== Kcnj3, G protein-activated inward rectifier potassium channel 1, Rattus norvegicus ==

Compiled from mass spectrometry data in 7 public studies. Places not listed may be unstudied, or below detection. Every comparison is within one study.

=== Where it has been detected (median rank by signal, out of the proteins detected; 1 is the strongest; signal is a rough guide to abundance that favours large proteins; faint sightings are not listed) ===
right atrium	rank 2000 of 5700 (1 study)
left atrium	rank 2100 of 5600 (1 study)
frontal cortex	rank 2000 of 4800 (1 study)
hippocampus	rank 3200 of 8000 (3 studies, 2600 to 3400)
lateral septum	rank 2600 of 3800 (1 study)
cerebellum molecular layer	rank 3200 of 5100 (1 study)

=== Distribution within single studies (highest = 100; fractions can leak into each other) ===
left atrium 100, right atrium 93, left ventricle 5, right ventricle 4

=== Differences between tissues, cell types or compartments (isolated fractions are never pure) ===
heart tissue of rats; left atrium vs left ventricle: 16× higher (n=3)
heart tissue of rats; right atrium vs right ventricle: 22× higher (n=3)